## Protein composition of human breast milk fat globules (rows 1–125 of 2513)

Milk fat is secreted as globules, which are droplets of triglyceride wrapped in a three-layer membrane derived from the mammary epithelial cell's endoplasmic reticulum and apical plasma membrane. This page covers whole fat globules separated from human breast milk and analysed by label-free shotgun proteomics with spectral counting. Fragments of cytoplasm (crescents) can stay trapped between the membrane layers, and some soluble milk proteins and milk cells may come along with the fat fraction.

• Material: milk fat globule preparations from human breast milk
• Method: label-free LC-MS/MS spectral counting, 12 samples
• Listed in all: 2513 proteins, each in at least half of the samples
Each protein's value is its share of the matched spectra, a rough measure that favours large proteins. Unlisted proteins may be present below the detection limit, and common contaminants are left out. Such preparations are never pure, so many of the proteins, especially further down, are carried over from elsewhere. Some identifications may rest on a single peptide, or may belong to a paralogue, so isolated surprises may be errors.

{"Gene name": "XDH", "Protein id": "P47989", "Share (ppm)": 44000, "Found in": "12/12", "Usual location": "cytoplasm and peroxisome"}
{"Gene name": "MFGE8", "Protein id": "Q08431", "Share (ppm)": 28000, "Found in": "12/12", "Usual location": "membrane and secreted"}
{"Gene name": "BTN1A1", "Protein id": "Q13410", "Share (ppm)": 27000, "Found in": "12/12", "Usual location": "membrane and secreted"}
{"Gene name": "LTF", "Protein id": "P02788", "Share (ppm)": 22000, "Found in": "12/12", "Usual location": "secreted and cytoplasmic granule"}
{"Gene name": "FASN", "Protein id": "P49327", "Share (ppm)": 22000, "Found in": "12/12", "Usual location": "cytoplasm and melanosome"}
{"Gene name": "PLIN2", "Protein id": "Q99541", "Share (ppm)": 15000, "Found in": "12/12", "Usual location": "membrane and lipid droplet"}
{"Gene name": "ACTB", "Protein id": "P60709", "Share (ppm)": 8700, "Found in": "12/12", "Usual location": "cytoplasm and cytoskeleton"}
{"Gene name": "ALB", "Protein id": "P02768", "Share (ppm)": 8300, "Found in": "12/12", "Usual location": "secreted"}
{"Gene name": "PLIN3", "Protein id": "O60664", "Share (ppm)": 8000, "Found in": "12/12", "Usual location": "lipid droplet and endosome membrane"}
{"Gene name": "FABP3", "Protein id": "P05413", "Share (ppm)": 7900, "Found in": "12/12", "Usual location": "cytoplasm"}
{"Gene name": "HSP90B1", "Protein id": "P14625", "Share (ppm)": 7600, "Found in": "12/12", "Usual location": "endoplasmic reticulum and sarcoplasmic reticulum lumen"}
{"Gene name": "HSPA5", "Protein id": "P11021", "Share (ppm)": 6300, "Found in": "12/12", "Usual location": "endoplasmic reticulum and melanosome"}
{"Gene name": "CEL", "Protein id": "P19835", "Share (ppm)": 5700, "Found in": "12/12", "Usual location": "secreted"}
{"Gene name": "ENO1", "Protein id": "P06733", "Share (ppm)": 5400, "Found in": "12/12", "Usual location": "cytoplasm and cell membrane"}
{"Gene name": "P4HB", "Protein id": "P07237", "Share (ppm)": 5300, "Found in": "12/12", "Usual location": "endoplasmic reticulum and melanosome"}
{"Gene name": "UGP2", "Protein id": "Q16851", "Share (ppm)": 5100, "Found in": "12/12", "Usual location": "cytoplasm"}
{"Gene name": "EEF1A1", "Protein id": "P68104", "Share (ppm)": 5000, "Found in": "12/12", "Usual location": "cytoplasm and nucleus"}
{"Gene name": "MUC4", "Protein id": "Q99102", "Share (ppm)": 4900, "Found in": "12/12", "Usual location": "cell membrane and secreted"}
{"Gene name": "PIGR", "Protein id": "P01833", "Share (ppm)": 4600, "Found in": "12/12", "Usual location": "cell membrane and secreted"}
{"Gene name": "CD36", "Protein id": "P16671", "Share (ppm)": 4500, "Found in": "12/12", "Usual location": "cell membrane and membrane raft"}
{"Gene name": "PDIA3", "Protein id": "P30101", "Share (ppm)": 4200, "Found in": "12/12", "Usual location": "endoplasmic reticulum and melanosome"}
{"Gene name": "CA6", "Protein id": "P23280", "Share (ppm)": 3800, "Found in": "12/12", "Usual location": "secreted"}
{"Gene name": "CNDP2", "Protein id": "Q96KP4", "Share (ppm)": 3800, "Found in": "12/12", "Usual location": "cytoplasm"}
{"Gene name": "CSN1S1", "Protein id": "P47710", "Share (ppm)": 3700, "Found in": "12/12", "Usual location": "secreted"}
{"Gene name": "CD14", "Protein id": "P08571", "Share (ppm)": 3500, "Found in": "12/12", "Usual location": "cell membrane and secreted"}
{"Gene name": "GAPDH", "Protein id": "P04406", "Share (ppm)": 3400, "Found in": "12/12", "Usual location": "cytoplasm and cytosol"}
{"Gene name": "CLU", "Protein id": "P10909", "Share (ppm)": 3400, "Found in": "12/12", "Usual location": "secreted and cytoplasm"}
{"Gene name": "CANX", "Protein id": "P27824", "Share (ppm)": 3400, "Found in": "12/12", "Usual location": "endoplasmic reticulum and mitochondrion"}
{"Gene name": "STOM", "Protein id": "P27105", "Share (ppm)": 3400, "Found in": "12/12", "Usual location": "cell membrane and cytoplasm"}
{"Gene name": "GANAB", "Protein id": "Q14697", "Share (ppm)": 3400, "Found in": "12/12", "Usual location": "endoplasmic reticulum and Golgi"}
{"Gene name": "MYOF", "Protein id": "Q9NZM1", "Share (ppm)": 3400, "Found in": "12/12", "Usual location": "cell membrane and nucleus"}
{"Gene name": "RAB18", "Protein id": "Q9NP72", "Share (ppm)": 3300, "Found in": "12/12", "Usual location": "endoplasmic reticulum and Golgi"}
{"Gene name": "SPP1", "Protein id": "P10451", "Share (ppm)": 3200, "Found in": "12/12", "Usual location": "secreted"}
{"Gene name": "CSN3", "Protein id": "P07498", "Share (ppm)": 3100, "Found in": "12/12", "Usual location": "secreted"}
{"Gene name": "ANXA6", "Protein id": "P08133", "Share (ppm)": 3100, "Found in": "12/12", "Usual location": "cytoplasm and melanosome"}
{"Gene name": "LSS", "Protein id": "ERG7_HUMAN", "Share (ppm)": 3100, "Found in": "12/12", "Usual location": ""}
{"Gene name": "HSP90AA1", "Protein id": "P07900", "Share (ppm)": 3000, "Found in": "12/12", "Usual location": "nucleus and cytoplasm"}
{"Gene name": "MYH9", "Protein id": "P35579", "Share (ppm)": 3000, "Found in": "12/12", "Usual location": "cytoplasm and cytoskeleton"}
{"Gene name": "ACTG1", "Protein id": "P63261", "Share (ppm)": 3000, "Found in": "12/12", "Usual location": "cytoplasm and cytoskeleton"}
{"Gene name": "HSPA8", "Protein id": "P11142", "Share (ppm)": 2900, "Found in": "12/12", "Usual location": "cytoplasm and melanosome"}
{"Gene name": "HYOU1", "Protein id": "Q9Y4L1", "Share (ppm)": 2900, "Found in": "12/12", "Usual location": "endoplasmic reticulum"}
{"Gene name": "MRC1", "Protein id": "P22897", "Share (ppm)": 2900, "Found in": "12/12", "Usual location": "endosome membrane and cell membrane"}
{"Gene name": "CLTC", "Protein id": "Q00610", "Share (ppm)": 2900, "Found in": "12/12", "Usual location": "cytoplasmic vesicle membrane and membrane"}
{"Gene name": "RALB", "Protein id": "P11234", "Share (ppm)": 2900, "Found in": "12/12", "Usual location": "cell membrane and midbody"}
{"Gene name": "RAB1A", "Protein id": "P62820", "Share (ppm)": 2900, "Found in": "12/12", "Usual location": "Golgi and endoplasmic reticulum"}
{"Gene name": "VAT1", "Protein id": "Q99536", "Share (ppm)": 2800, "Found in": "12/12", "Usual location": "cytoplasm and mitochondrion"}
{"Gene name": "RRBP1", "Protein id": "Q9P2E9", "Share (ppm)": 2700, "Found in": "12/12", "Usual location": "endoplasmic reticulum"}
{"Gene name": "RPN2", "Protein id": "P04844", "Share (ppm)": 2700, "Found in": "12/12", "Usual location": "endoplasmic reticulum"}
{"Gene name": "STXBP2", "Protein id": "Q15833", "Share (ppm)": 2700, "Found in": "12/12", "Usual location": ""}
{"Gene name": "RPN1", "Protein id": "P04843", "Share (ppm)": 2600, "Found in": "12/12", "Usual location": "endoplasmic reticulum and melanosome"}
{"Gene name": "NSDHL", "Protein id": "Q15738", "Share (ppm)": 2600, "Found in": "12/12", "Usual location": "endoplasmic reticulum and lipid droplet"}
{"Gene name": "CALR", "Protein id": "P27797", "Share (ppm)": 2500, "Found in": "12/12", "Usual location": "endoplasmic reticulum and cytoplasm"}
{"Gene name": "DYNC1H1", "Protein id": "Q14204", "Share (ppm)": 2500, "Found in": "12/12", "Usual location": "cytoplasm and cytoskeleton"}
{"Gene name": "SELENBP1", "Protein id": "Q13228", "Share (ppm)": 2500, "Found in": "12/12", "Usual location": "nucleus and cytoplasm"}
{"Gene name": "EEF2", "Protein id": "P13639", "Share (ppm)": 2500, "Found in": "12/12", "Usual location": "cytoplasm and nucleus"}
{"Gene name": "MUC1", "Protein id": "P15941", "Share (ppm)": 2500, "Found in": "12/12", "Usual location": "apical cell membrane and secreted"}
{"Gene name": "GDI2", "Protein id": "P50395", "Share (ppm)": 2500, "Found in": "12/12", "Usual location": "cytoplasm and membrane"}
{"Gene name": "IQGAP1", "Protein id": "P46940", "Share (ppm)": 2300, "Found in": "12/12", "Usual location": "cell membrane and nucleus"}
{"Gene name": "ACSL3", "Protein id": "O95573", "Share (ppm)": 2300, "Found in": "12/12", "Usual location": "mitochondrion and peroxisome"}
{"Gene name": "PDIA4", "Protein id": "P13667", "Share (ppm)": 2300, "Found in": "12/12", "Usual location": "endoplasmic reticulum and melanosome"}
{"Gene name": "PGM1", "Protein id": "P36871", "Share (ppm)": 2200, "Found in": "12/12", "Usual location": "cytoplasm"}
{"Gene name": "TNC", "Protein id": "P24821", "Share (ppm)": 2200, "Found in": "9/12", "Usual location": "secreted and extracellular space"}
{"Gene name": "TLR2", "Protein id": "O60603", "Share (ppm)": 2200, "Found in": "12/12", "Usual location": "membrane and cytoplasmic vesicle"}
{"Gene name": "ARF1/ARF3", "Protein id": "P84077", "Share (ppm)": 2200, "Found in": "12/12", "Usual location": "Golgi and synapse"}
{"Gene name": "ABCG2", "Protein id": "Q9UNQ0", "Share (ppm)": 2200, "Found in": "12/12", "Usual location": "cell membrane and apical cell membrane"}
{"Gene name": "FOLR1", "Protein id": "P15328", "Share (ppm)": 2200, "Found in": "12/12", "Usual location": "cell membrane and apical cell membrane"}
{"Gene name": "CNP", "Protein id": "P09543", "Share (ppm)": 2200, "Found in": "12/12", "Usual location": "membrane and melanosome"}
{"Gene name": "SAR1A", "Protein id": "Q9NR31", "Share (ppm)": 2200, "Found in": "12/12", "Usual location": "endoplasmic reticulum and Golgi"}
{"Gene name": "APOA1", "Protein id": "P02647", "Share (ppm)": 2200, "Found in": "12/12", "Usual location": "secreted"}
{"Gene name": "CACNA2D1", "Protein id": "P54289", "Share (ppm)": 2100, "Found in": "12/12", "Usual location": "membrane and cell membrane"}
{"Gene name": "CSN2", "Protein id": "P05814", "Share (ppm)": 2100, "Found in": "12/12", "Usual location": "secreted"}
{"Gene name": "GLIPR2", "Protein id": "Q9H4G4", "Share (ppm)": 2100, "Found in": "12/12", "Usual location": "Golgi"}
{"Gene name": "UGGT1", "Protein id": "Q9NYU2", "Share (ppm)": 2100, "Found in": "12/12", "Usual location": "endoplasmic reticulum"}
{"Gene name": "ACLY", "Protein id": "P53396", "Share (ppm)": 2000, "Found in": "12/12", "Usual location": "cytoplasm and cytosol"}
{"Gene name": "GNB2", "Protein id": "P62879", "Share (ppm)": 2000, "Found in": "12/12", "Usual location": "cytoplasm and perinuclear region"}
{"Gene name": "ANXA2", "Protein id": "P07355", "Share (ppm)": 2000, "Found in": "12/12", "Usual location": "secreted and extracellular space"}
{"Gene name": "C3", "Protein id": "P01024", "Share (ppm)": 1900, "Found in": "12/12", "Usual location": "secreted and cell surface"}
{"Gene name": "SMPDL3B", "Protein id": "Q92485", "Share (ppm)": 1900, "Found in": "12/12", "Usual location": "secreted and cell membrane"}
{"Gene name": "FGB", "Protein id": "P02675", "Share (ppm)": 1900, "Found in": "12/12", "Usual location": "secreted"}
{"Gene name": "ACACB", "Protein id": "O00763", "Share (ppm)": 1900, "Found in": "12/12", "Usual location": "mitochondrion"}
{"Gene name": "ACO1", "Protein id": "ACOC_HUMAN", "Share (ppm)": 1900, "Found in": "12/12", "Usual location": ""}
{"Gene name": "IGHA1", "Protein id": "P01876", "Share (ppm)": 1900, "Found in": "12/12", "Usual location": "secreted and cell membrane"}
{"Gene name": "SNAP23", "Protein id": "O00161", "Share (ppm)": 1900, "Found in": "12/12", "Usual location": "cell membrane and synapse"}
{"Gene name": "GSN", "Protein id": "P06396", "Share (ppm)": 1800, "Found in": "12/12", "Usual location": "cytoplasm and cytoskeleton"}
{"Gene name": "ACSL1", "Protein id": "P33121", "Share (ppm)": 1800, "Found in": "12/12", "Usual location": "mitochondrion and peroxisome"}
{"Gene name": "ACTN4", "Protein id": "O43707", "Share (ppm)": 1800, "Found in": "12/12", "Usual location": "nucleus and cytoplasm"}
{"Gene name": "RHOA", "Protein id": "P61586", "Share (ppm)": 1800, "Found in": "12/12", "Usual location": "cell membrane and cytoplasm"}
{"Gene name": "CDC42", "Protein id": "P60953", "Share (ppm)": 1800, "Found in": "12/12", "Usual location": "cell membrane and cytoplasm"}
{"Gene name": "PDIA6", "Protein id": "Q15084", "Share (ppm)": 1800, "Found in": "12/12", "Usual location": "endoplasmic reticulum and cell membrane"}
{"Gene name": "ACSL4", "Protein id": "O60488", "Share (ppm)": 1700, "Found in": "12/12", "Usual location": "mitochondrion and peroxisome"}
{"Gene name": "RAP1A", "Protein id": "P62834", "Share (ppm)": 1700, "Found in": "12/12", "Usual location": "cell membrane and cytoplasm"}
{"Gene name": "ALDOA", "Protein id": "P04075", "Share (ppm)": 1700, "Found in": "12/12", "Usual location": "cytoplasm and myofibril"}
{"Gene name": "PPIA", "Protein id": "P62937", "Share (ppm)": 1700, "Found in": "12/12", "Usual location": "cytoplasm and secreted"}
{"Gene name": "C4B", "Protein id": "P0C0L5", "Share (ppm)": 1700, "Found in": "12/12", "Usual location": "secreted and synapse"}
{"Gene name": "TKT", "Protein id": "P29401", "Share (ppm)": 1700, "Found in": "12/12", "Usual location": ""}
{"Gene name": "CHRDL2", "Protein id": "Q6WN34", "Share (ppm)": 1700, "Found in": "12/12", "Usual location": "secreted and cytoplasm"}
{"Gene name": "ACE", "Protein id": "P12821", "Share (ppm)": 1700, "Found in": "12/12", "Usual location": "cell membrane and cytoplasm"}
{"Gene name": "VCP", "Protein id": "P55072", "Share (ppm)": 1600, "Found in": "12/12", "Usual location": "cytoplasm and cytosol"}
{"Gene name": "GNB1", "Protein id": "P62873", "Share (ppm)": 1600, "Found in": "12/12", "Usual location": ""}
{"Gene name": "FGG", "Protein id": "P02679", "Share (ppm)": 1600, "Found in": "12/12", "Usual location": "secreted"}
{"Gene name": "ANXA5", "Protein id": "P08758", "Share (ppm)": 1600, "Found in": "12/12", "Usual location": ""}
{"Gene name": "HSP90AB1", "Protein id": "P08238", "Share (ppm)": 1600, "Found in": "12/12", "Usual location": "cytoplasm and melanosome"}
{"Gene name": "CIDEA", "Protein id": "O60543", "Share (ppm)": 1600, "Found in": "12/12", "Usual location": "lipid droplet and nucleus"}
{"Gene name": "CAT", "Protein id": "P04040", "Share (ppm)": 1600, "Found in": "12/12", "Usual location": "peroxisome"}
{"Gene name": "DPYSL2", "Protein id": "Q16555", "Share (ppm)": 1600, "Found in": "12/12", "Usual location": "cytoplasm and cytosol"}
{"Gene name": "IGKC", "Protein id": "P01834", "Share (ppm)": 1500, "Found in": "8/12", "Usual location": "secreted and cell membrane"}
{"Gene name": "DDOST", "Protein id": "P39656", "Share (ppm)": 1500, "Found in": "12/12", "Usual location": "endoplasmic reticulum"}
{"Gene name": "APOH", "Protein id": "P02749", "Share (ppm)": 1500, "Found in": "12/12", "Usual location": "secreted"}
{"Gene name": "GNAS", "Protein id": "Q5JWF2", "Share (ppm)": 1500, "Found in": "12/12", "Usual location": "cell membrane and apical cell membrane"}
{"Gene name": "NAMPT", "Protein id": "P43490", "Share (ppm)": 1500, "Found in": "12/12", "Usual location": "nucleus and cytoplasm"}
{"Gene name": "EZR", "Protein id": "P15311", "Share (ppm)": 1500, "Found in": "12/12", "Usual location": "apical cell membrane and cell projection"}
{"Gene name": "PGK1", "Protein id": "P00558", "Share (ppm)": 1500, "Found in": "12/12", "Usual location": "cytoplasm and cytosol"}
{"Gene name": "SERPINA3", "Protein id": "P01011", "Share (ppm)": 1500, "Found in": "11/12", "Usual location": "secreted"}
{"Gene name": "RAB2A", "Protein id": "P61019", "Share (ppm)": 1500, "Found in": "12/12", "Usual location": "endoplasmic reticulum and melanosome"}
{"Gene name": "PEBP1", "Protein id": "P30086", "Share (ppm)": 1500, "Found in": "12/12", "Usual location": "cytoplasm"}
{"Gene name": "LMAN1", "Protein id": "P49257", "Share (ppm)": 1500, "Found in": "12/12", "Usual location": "endoplasmic reticulum and Golgi"}
{"Gene name": "SCP2", "Protein id": "NLTP_HUMAN", "Share (ppm)": 1500, "Found in": "12/12", "Usual location": ""}
{"Gene name": "ATP5F1B", "Protein id": "P06576", "Share (ppm)": 1500, "Found in": "12/12", "Usual location": "mitochondrion"}
{"Gene name": "ADCY3", "Protein id": "O60266", "Share (ppm)": 1400, "Found in": "12/12", "Usual location": "cell membrane and cytoplasm"}
{"Gene name": "HLA-DRA", "Protein id": "P01903", "Share (ppm)": 1400, "Found in": "12/12", "Usual location": "cell membrane and endoplasmic reticulum"}
{"Gene name": "YKT6", "Protein id": "O15498", "Share (ppm)": 1400, "Found in": "12/12", "Usual location": "cytoplasm and cytosol"}
{"Gene name": "LALBA", "Protein id": "P00709", "Share (ppm)": 1400, "Found in": "12/12", "Usual location": "secreted"}
{"Gene name": "GPX4", "Protein id": "P36969", "Share (ppm)": 1400, "Found in": "12/12", "Usual location": "mitochondrion and cytoplasm"}
{"Gene name": "RAB5C", "Protein id": "P51148", "Share (ppm)": 1400, "Found in": "12/12", "Usual location": "cell membrane and early endosome membrane"}
{"Gene name": "GNB4", "Protein id": "Q9HAV0", "Share (ppm)": 1400, "Found in": "12/12", "Usual location": ""}

Xanthine dehydrogenase/oxidase, lactadherin and butyrophilin BTN1A1 lead the list, followed by lactotransferrin, fatty acid synthase and perilipin-2; xanthine oxidase, butyrophilin and perilipin-2 are thought to form the complex that docks the lipid droplet to the apical membrane during secretion. Fatty acid synthase and ER chaperones such as endoplasmin and BiP probably come from cytoplasmic material carried into the globules. Soluble milk proteins such as lactotransferrin, albumin and caseins, and the immune-cell markers CD14 and the macrophage mannose receptor, show that soluble milk proteins and milk cells were not fully removed.